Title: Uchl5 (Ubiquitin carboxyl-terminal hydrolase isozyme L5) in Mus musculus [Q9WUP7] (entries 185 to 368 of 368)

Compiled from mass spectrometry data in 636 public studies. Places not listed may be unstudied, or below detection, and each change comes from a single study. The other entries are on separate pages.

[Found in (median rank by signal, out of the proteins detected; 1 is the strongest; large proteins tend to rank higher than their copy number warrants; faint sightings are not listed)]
• cerebellum: rank 1900 of 6000 (7 studies, 1100 to 2900)
• MIN6 cells: rank 1900 of 5600 (2 studies, 830 to 2900)
• large intestine: rank 2100 of 7300 (1 study)
• adipose tissue: rank 2000 of 6500 (1 study)
• visceral adipose tissue: rank 2000 of 6300 (2 studies, 1500 to 2500)
• small intestine: rank 2000 of 6000 (2 studies, 1400 to 2500)
• lung tumor: rank 1800 of 5000 (2 studies, 1100 to 2500)
• dorsal root ganglion: rank 2300 of 7900 (3 studies, 2200 to 3200)
• bone marrow-derived dendritic cells (Mus musculus with Murine coronavirus): rank 1300 of 2600 (1 study)
• Pfa1 embryonic fibroblasts: rank 1100 of 1900 (1 study)
• skeletal muscle: rank 1600 of 3800 (9 studies, middle half 1400 to 1800)
• primary neurons: rank 2500 of 9200 (1 study)
• saliva: rank 1400 of 2700 (1 study)
• bone marrow-derived dendritic cells: rank 1400 of 2900 (2 studies, 1300 to 1500)
• colon epithelial cells: rank 1800 of 4700 (5 studies, 690 to 2800)
• 2-cell embryo: rank 1300 of 2200 (1 study)
• KP-1 cells: rank 1600 of 3600 (1 study)
• diaphragm: rank 2100 of 6100 (1 study)
• peritoneal mast cells: rank 1800 of 4700 (1 study)
• thalamus: rank 2500 of 8800 (1 study)
• glomerulus: rank 2100 of 6100 (3 studies, 1000 to 3500)
• subcutaneous adipose tissue: rank 2100 of 6200 (2 studies, 1700 to 2600)
• quadriceps muscle: rank 1800 of 4200 (2 studies, 1400 to 2100)
• muscle-tendon junction: rank 1600 of 3400 (1 study)
• cortical GFP-negative cells: rank 1500 of 3200 (1 study)
• hippocampal neurons: rank 2400 of 7300 (2 studies, 1600 to 3100)
• calvaria: rank 1900 of 4600 (1 study)
• brain: rank 2000 of 5400 (37 studies, middle half 1800 to 2400)
• aortic arch: rank 1100 of 1700 (1 study)
• peritoneal exudate cells: rank 1900 of 4700 (1 study)
• epididymal white adipose tissue: rank 2100 of 5500 (4 studies, 1200 to 2400)
• cecum: rank 1800 of 4200 (1 study)
• skin fibroblasts: rank 2000 of 5400 (1 study)
• lung: rank 2200 of 6300 (14 studies, middle half 1900 to 2900)
• blood basophils: rank 1700 of 3700 (1 study)
• back skin: rank 1700 of 3600 (1 study)
• kidney: rank 2100 of 5800 (20 studies, middle half 1700 to 2500)
• kidney glomerulus: rank 2600 of 8800 (1 study)
• lens fiber cells: rank 1400 of 2300 (1 study)
• glomeruli: rank 2800 of 9700 (1 study)
• microglia: rank 2200 of 6100 (8 studies, middle half 1700 to 2800)
• soleus muscle: rank 2000 of 4800 (5 studies, 1200 to 2500)
• alveolar type 2 cells: rank 1800 of 3700 (1 study)
• colon (Mus musculus with Citrobacter rodentium): rank 2000 of 4700 (1 study)
• inhibitory forebrain neurons: rank 1800 of 3800 (1 study)
• muscle stem cells: rank 2200 of 5900 (2 studies, 1300 to 3200)
• podocytes: rank 2200 of 5500 (2 studies, 1900 to 2500)
• colon epithelium (Mus musculus with Citrobacter rodentium): rank 2300 of 6300 (1 study)
• subcutaneous white adipose tissue: rank 2300 of 6100 (3 studies, 2200 to 2600)
• induced regulatory T cells: rank 1800 of 3800 (1 study)
• tendon: rank 1800 of 3600 (1 study)
• alveolar macrophages: rank 1900 of 4000 (1 study)
• cerebral cortex: rank 2400 of 6300 (11 studies, middle half 1700 to 2500)
• gastrocnemius muscle: rank 1800 of 3800 (4 studies, 1400 to 2100)
• olfactory bulb: rank 2100 of 4800 (2 studies, 1400 to 2800)
• hippocampus: rank 2100 of 5000 (27 studies, middle half 1800 to 2500)
• cortico-hippocampal neurons: rank 1900 of 3800 (1 study)
• RIL-175 cells: rank 1300 of 1900 (1 study)
• colon: rank 1900 of 3900 (9 studies, middle half 1400 to 2000)
• corpus callosum: rank 2200 of 5100 (2 studies, 2100 to 2200)
• mixed forebrain culture: rank 1800 of 3300 (1 study)
• cortical cultures (Mus musculus with Human alphaherpesvirus 1): rank 2000 of 4100 (1 study)
• immortalized macrophages: rank 1400 of 1900 (1 study)
• cancer-associated fibroblasts: rank 2300 of 5500 (1 study)
• frontal cortex: rank 2300 of 5400 (2 studies, 2100 to 2500)
• 1-cell embryo: rank 1500 of 2500 (1 study)
• nucleus accumbens: rank 2300 of 5400 (1 study)
• brown adipose tissue: rank 2300 of 5300 (7 studies, 1900 to 3000)
• reprogrammed hepatocytes: rank 2000 of 3800 (1 study)
• full-grown oocytes: rank 1800 of 3200 (2 studies, 1400 to 2200)
• hepatocytes: rank 2000 of 3900 (5 studies, 850 to 3200)
• hippocampal CA pyramidal cell layer: rank 1900 of 3800 (1 study)
• blood plasma: rank 1600 of 2400 (1 study)
• nucleus pulposus: rank 2100 of 4300 (1 study)
• heart: rank 2200 of 4600 (19 studies, middle half 1800 to 2300)
• calvarial osteoblasts: rank 2200 of 4800 (1 study)
• Y1 cells: rank 1900 of 3400 (1 study)
• spinal cord: rank 1800 of 3300 (5 studies, 960 to 2700)
• heart left ventricle: rank 2200 of 4600 (4 studies, 1800 to 3200)
• cortical cultures: rank 2100 of 4200 (1 study)
• MH22a cells: rank 2600 of 6300 (1 study)
• 3T3-L1 adipocytes: rank 1800 of 3000 (1 study)
• right ventricle: rank 2300 of 4900 (3 studies, 2100 to 2500)
• ventral tegmental area: rank 1900 of 3200 (1 study)
• forebrain: rank 2900 of 7600 (1 study)
• left atrium: rank 2500 of 5300 (2 studies, 2400 to 2600)
• mini-oocytes: rank 2600 of 6000 (1 study)
• striatum: rank 2700 of 6100 (6 studies, 970 to 4100)
• sciatic nerve: rank 2500 of 5500 (6 studies, 1200 to 2800)
• gastric epithelial cells: rank 2300 of 4400 (1 study)
• left ventricle: rank 2400 of 4900 (4 studies, 2100 to 2500)
• forepaw: rank 2100 of 3500 (1 study)
• granulosa cells: rank 2000 of 3200 (1 study)
• right atrium: rank 2600 of 5500 (2 studies, 2500 to 2800)
• dentate gyrus granule cell layer: rank 2200 of 3700 (1 study)
• kidney tubules: rank 2800 of 6100 (2 studies, 2500 to 3000)
• ileum: rank 2800 of 6100 (1 study)
• distal colon: rank 2900 of 6000 (1 study)
• cultured hippocampal neurons: rank 2500 of 4400 (1 study)
• proximal colon: rank 3000 of 5900 (1 study)
• brain endothelial cells: rank 2900 of 5500 (3 studies, 2900 to 3500)
• glomerular endothelial cells: rank 2700 of 4000 (1 study)
• blood myeloid cells: rank 3400 of 6000 (1 study)
• aorta: rank 2900 of 4400 (3 studies, 2300 to 3200)
• thoracic aorta: rank 4800 of 7900 (1 study)

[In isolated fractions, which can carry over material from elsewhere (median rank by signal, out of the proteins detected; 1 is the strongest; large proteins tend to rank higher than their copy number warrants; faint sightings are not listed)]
• C2C12 cells, nucleus: rank 390 of 5800 (1 study)
• bone marrow, cytoplasm: rank 550 of 7300 (1 study)
• mesothelial cells, cytosol: rank 460 of 4200 (1 study)
• MIN6 cells, culture medium: rank 280 of 1100 (1 study)
• small intestinal epithelial cells, cytosol: rank 650 of 4900 (1 study)
• stem cells, chromatin: rank 650 of 4300 (1 study)
• J774 macrophages, light membranes: rank 590 of 3100 (1 study)
• embryonic stem cells, cytosol: rank 620 of 3300 (1 study)
• neocortex, 80S ribosomes: rank 530 of 2200 (1 study)
• hepatic stellate cells, cytosol: rank 650 of 3100 (1 study)
• C2C12 cells, cytoplasm: rank 1000 of 6900 (1 study)
• bone marrow neutrophils, neutrophil extracellular traps: rank 880 of 4600 (1 study)
• cortical neuron soma, soma: rank 1000 of 5800 (1 study)
• retina photoreceptor segments, photoreceptor segments: rank 750 of 3000 (1 study)
• E0771 LM2 cells, plasma membrane: rank 840 of 3300 (1 study)
• embryonic stem cells, mitotic chromosomes: rank 840 of 3100 (1 study)
• retina outer nuclear layer, outer nuclear layer: rank 870 of 3200 (1 study)
• embryonic stem cells, chromatin: rank 1200 of 6100 (2 studies, 900 to 1500)
• MH-S cells, extracellular vesicles: rank 1000 of 4300 (1 study)
• cerebral cortex, cytosol: rank 1500 of 8200 (1 study)
• embryonic stem cells, nucleus: rank 1200 of 5400 (2 studies, 940 to 1400)
• hippocampus, cytosol: rank 1500 of 7800 (1 study)
• embryonic stem cells, nuclear extract: rank 1100 of 3800 (1 study)
• bone marrow neutrophils, neutrophil extracellular traps (Mus musculus with SFTS virus): rank 1100 of 4200 (1 study)
• gastrocnemius muscle, soluble fraction: rank 1200 of 4300 (1 study)
• cortical neuron neurites, neurites: rank 1300 of 4500 (1 study)
• gonadal white adipocytes, culture medium: rank 1700 of 6900 (1 study)
• kidney, nuclear extract: rank 1700 of 7200 (1 study)
• small intestinal epithelial cells, membranes: rank 1800 of 6400 (1 study)
• bone marrow, membranes: rank 2100 of 8500 (1 study)
• liver, nuclear extract: rank 1900 of 6500 (1 study)
• cerebral cortex, synaptoneurosomes: rank 2200 of 8600 (1 study)
• brain microvessels, microvascular fragments: rank 2700 of 9100 (1 study)

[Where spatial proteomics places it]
• cytoplasm: liver

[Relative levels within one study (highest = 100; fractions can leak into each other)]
• thymus 100, spleen 32, lung 13
• BV-2 cells 100, cultured microglia 46, microglia 24
• bone marrow 100, spleen 96, small intestine 84, brain 76, down to heart 45
• paw skin 100, dorsal spinal cord 62, dorsal root ganglion 49, sciatic nerve 37
• fractions of neural stem cells: cytosol 100, whole 57, nucleus 31
• fractions of 4T1 cells: large extracellular vesicles 100, blebbisomes 99, small extracellular vesicles 80, 2800 g pellet 47, down to motile vesicles 18

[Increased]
• activated vs naive — primary B cells from mouse lymph nodes — 1.7-fold (n=3)
• anti-CD40 + IL-4 (40 h) vs naive — B cells purified from lymph nodes of adult C57BL/6 mice — 1.7-fold (n=3)
• anti-IgM (40 h) vs naive — B cells purified from lymph nodes of adult C57BL/6 mice — 2-fold (n=3)
• anti-IgM + anti-CD40 (40 h) vs naive — B cells purified from lymph nodes of adult C57BL/6 mice — 2.3-fold (n=3)
• anti-IgM + anti-CD40 + IL-4 (40 h) vs naive — B cells purified from lymph nodes of adult C57BL/6 mice — 2.3-fold (n=3)
• anti-IgM + IL-4 (40 h) vs naive — B cells purified from lymph nodes of adult C57BL/6 mice — 1.9-fold (n=3)
• day 3 vs day 0 of reprogramming, wild-type — mouse embryonic fibroblasts and early iPSC colonies during reprogramming with Yamanaka factors — 1.9-fold (n=3)
• Bud23 knockout (Mck-Cre) vs Cre-negative littermate control — hearts of 26-day-old Bud23 fl/fl mice — quantified only in Bud23 knockout (n=3)
• 32 °C vs 37 °C, both in 350 mOsm/l medium — quiescent primary lung fibroblasts from mice, grown to confluence in culture — 1.3-fold (n=2)
• IL-4 and IL-33 vs untreated — cultured primary mouse mast cells — 1.5-fold (n=4)
• 24 h activation with anti-CD3/CD28 vs resting, young mice — naive CD4+ T cells purified from spleens of mice — 1.8-fold (n=3)
• valinomycin vs vehicle — mouse NIH-3T3 fibroblasts — 3.1-fold (n=3)
• valinomycin with oleic acid vs valinomycin alone — mouse NIH-3T3 fibroblasts — 1.6-fold (n=3)
• 24 h 2D culture of primary hepatocytes vs whole liver — primary hepatocytes isolated from liver of adult male C57BL/6NTac mice and 2D-cultured vs liver of adult male C57BL/6NTac mice — 3.9-fold (n=8)
• activated (CD11a-positive) vs control (CD11a-negative) CD4+ T cells, in P2rx7 knockout mice — flow-sorted splenic CD4+ T cells from Plasmodium chabaudi-infected mice at day 6 of infection — 1.7-fold (n=3)

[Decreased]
• rapamycin vs no rapamycin, both with anti-IgM + anti-CD40 + IL-4 — primary B cells from mouse lymph nodes, activated in culture — 1.7-fold (n=3)
• Compound 27 Elovl1 inhibitor (7 days) vs vehicle — membrane fraction of bone marrow cells from INR leukemic mice co-cultured with bone marrow endothelial cells — 1.5-fold (n=3)
• sorafenib vs DMSO — C2C12 mouse myotubes — 1.6-fold (n=3)
• CYLD-deficient vs wild-type, day 3 of reprogramming — mouse embryonic fibroblasts and early iPSC colonies during reprogramming with Yamanaka factors — 1.5-fold (n=3)
• day 4 neutrophils vs day 0 progenitors, control cells — neutrophils differentiated from mouse Hoxb8 cells for 4 days vs mouse Hoxb8 cell-derived progenitors, before differentiation — 1.6-fold (n=3)
• postnatal day 5 vs day 2 — oocytes isolated from mouse ovaries — 1.7-fold (n=6)
• old vs young — back skin of mice — 1.5-fold (n=4)
• NHWD870 (4 mg/kg, 3 weeks) vs untreated — testis of six-week-old male C57 mice — 1.3-fold (n=3)

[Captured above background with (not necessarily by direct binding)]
• anti-PER2 immunoprecipitation vs IgG control, wild-type extract — immunoprecipitates from liver nuclear extracts of mice — 23-fold (n=2)
• anti-PER2 immunoprecipitation from wild-type vs Per1/2 knockout extract — immunoprecipitates from liver nuclear extracts of mice — 7.2-fold (n=2)
• Anxa1-Cre APEX2 pull-down vs Cre-negative control, Lrrk2 G2019S vehicle — streptavidin pull-downs of APEX2-biotinylated proteins from the substantia nigra pars compacta of adult mice with Anxa1-Cre-targeted dopamine neurons — 6-fold (n=3)

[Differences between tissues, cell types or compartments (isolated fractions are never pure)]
• MoVes vs small EVs — extracellular vesicles from mouse 4T1 breast cancer cells — 4-fold lower (n=3)
• MoVes vs large EVs — extracellular vesicles from mouse 4T1 breast cancer cells — 6.5-fold lower (n=3)
• brain capillary fraction vs whole brain lysate — Mus musculus — 1.9-fold lower (n=4)
• isolated brain endothelial cells vs full brain tissue — Mus musculus — 1.5-fold lower (n=4)
• GFP-positive interneurons vs GFP-negative cells, both from sham mice — Mus musculus — 1.9-fold lower (n=6)
• lung vs liver, ZT10 — Mus musculus nuclear extract — 2.2-fold lower (n=3)
• nucleus vs whole cell input — mouse neural stem cells — 1.7-fold lower (n=4)
• nucleus vs cytosol — mouse neural stem cells — 3.1-fold lower (n=4)
• TIS vs parental cell lysate — Mus musculus T-cell blasts — 6.2-fold lower (n=3)
• exosomes vs parental cell lysate — Mus musculus T-cell blasts — 38-fold lower (n=3)
• TIS vs parental cell lysate — Mus musculus T-cell blasts — 18-fold lower (n=3)
• exosomes vs parental cell lysate — Mus musculus T-cell blasts — 2.7-fold lower (n=3)
• thymus vs spleen — Mus musculus — 2.6-fold higher (n=3)